**MED23 – Mediator of RNA polymerase II transcription subunit 23, Arabidopsis thaliana**

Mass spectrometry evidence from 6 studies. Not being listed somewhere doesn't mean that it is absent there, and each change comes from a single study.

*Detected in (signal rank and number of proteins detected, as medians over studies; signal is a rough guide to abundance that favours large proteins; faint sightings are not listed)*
• root; rank 3800 of 7600 (3 studies, 2000 to 5100)
• whole plant; rank 5400 of 10000 (1 study)
• seed; rank 5200 of 7800 (1 study)

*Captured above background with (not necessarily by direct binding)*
• CHR4 pull-down vs YFP alone [GFP-trap pull-downs from nuclei of Arabidopsis thaliana shoot tissue]: 9× (n=3)